# Glyoxylase I 4 (GLYI4), Arabidopsis thaliana

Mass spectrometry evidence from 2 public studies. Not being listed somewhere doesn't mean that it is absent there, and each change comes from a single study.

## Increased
Arabidopsis thaliana Col-0 plants; carbon starvation vs control with carbon: 25-fold (n=4)
Arabidopsis thaliana plants; carbon starvation vs control with carbon, in atg5 knockout: 32-fold (n=4)
Arabidopsis thaliana plants; carbon starvation vs control with carbon, in atg7 knockout: 25-fold (n=4)
Arabidopsis thaliana plants; carbon starvation vs control with carbon, in atg8 nine-gene mutant: 23-fold (n=4)

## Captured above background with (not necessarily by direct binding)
click-enriched newly synthesized proteins from Arabidopsis thaliana seedlings; AHA-labelled click enrichment vs no-AHA control: quantified only in AHA unstressed (n=4)